Solute-binding protein family 3/N-terminal domain-containing protein (PA2902), Pseudomonas aeruginosa [Q9HZU5]

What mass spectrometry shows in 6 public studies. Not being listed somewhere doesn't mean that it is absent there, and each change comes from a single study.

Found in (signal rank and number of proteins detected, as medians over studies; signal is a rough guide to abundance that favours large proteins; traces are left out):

- cultured cells; no. 1700 of 3500 (4 studies, 1200 to 1800)
- cultured cells (Pseudomonas aeruginosa with Pseudomonas phage phiKZ); no. 1900 of 3300 (1 study)

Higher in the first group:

- Pseudomonas aeruginosa cultured in LB medium to early stationary phase | oxaborole-resistant mutant 5 vs wild type | 2.1-fold (n=4)
- Pseudomonas aeruginosa cultured in LB medium to early stationary phase | oxaborole-resistant mutant 7 vs wild type | 1.8-fold (n=4)
- Pseudomonas aeruginosa cultured in LB medium to early stationary phase | oxaborole-resistant mutant 10 vs wild type | 1.7-fold (n=4)
- Pseudomonas aeruginosa cultured in LB medium to early stationary phase | oxaborole-resistant mutant 11 vs wild type | 2.4-fold (n=4)

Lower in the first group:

- Pseudomonas aeruginosa clinical isolate LESB58 grown in cation-adjusted Mueller-Hinton broth | carbenicillin (4 h) vs untreated 4 h control | 2.2-fold (n=4)
- Pseudomonas aeruginosa clinical isolate LESB58 grown in cation-adjusted Mueller-Hinton broth | piperacillin (4 h) vs untreated 4 h control | 2.2-fold (n=4)

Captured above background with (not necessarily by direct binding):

- pull-downs from Pseudomonas aeruginosa PAO1 lysate with immobilized DXPS-ABP 1 adducts | DXPS-ABP 1 adduct pull-down vs biotin control | 2.1-fold (n=3, technical repeats)